Vascular non-inflammatory molecule 3 (Vnn3), Mus musculus

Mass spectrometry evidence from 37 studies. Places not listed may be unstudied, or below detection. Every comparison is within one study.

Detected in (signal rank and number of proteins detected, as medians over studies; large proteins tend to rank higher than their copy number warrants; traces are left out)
• blood plasma  rank 590 of 1600 (2 studies, 330 to 850)
• liver  rank 3100 of 6200 (28 studies, middle half 2600 to 3800)
• hepatocytes  rank 3900 of 7100 (2 studies, 2900 to 5000)
• gonadal adipose tissue  rank 4500 of 6400 (1 study)
• brain  rank 6600 of 11000 (1 study)
• kidney  rank 7300 of 11000 (1 study)

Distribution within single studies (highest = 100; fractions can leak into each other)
• liver 100, brain 52, kidney 34

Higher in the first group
• DEN-induced tumor vs saline-treated liver [mitochondria isolated from liver of adult C3H/HeJ mice]: 3.7x (n=8)
• DEN-induced tumor vs nontumor tissue of DEN-treated mice [mitochondria isolated from liver of adult C3H/HeJ mice]: 6.9x (n=9)
• CDAHFD vs regular chow [liver of mice]: 2.7x (n=6)
• high-fat diet alternating with ketogenic diet vs high-fat diet alone [liver of adult male C57BL/6J mice]: 2.3x (n=2)
• imiquimod with vehicle gel vs vehicle gel only [back skin of adult mice]: 1.7x (n=6)

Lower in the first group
• HFpEF model (high-fat diet plus angiotensin II, vehicle) vs sham control on chow [blood plasma of aged female C57BL/6J mice]: quantified only in Sham control (n=6)
• NPLC0393 vs no NPLC0393, both with CCl4 [liver of male C57BL/6 mice]: 1.5x (n=3)
• 4 weeks vs 1 week of age [liver of C57BL/6J mice]: 3.2x (n=10)
• hepatocyte Tsc1 knockout vs wild type [livers of adult female mice after 24 h fasting]: 1.4x (n=4)
• hepatocyte Tsc1 knockout with RagA GTP vs wild type [livers of adult female mice after 24 h fasting]: 1.8x (n=4)
• liver-specific Lonp1 knockout vs wild type [liver of mice]: 2.3x (n=3)

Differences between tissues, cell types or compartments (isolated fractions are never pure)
• liver vs brain [Mus musculus]: 1.9x higher (n=2)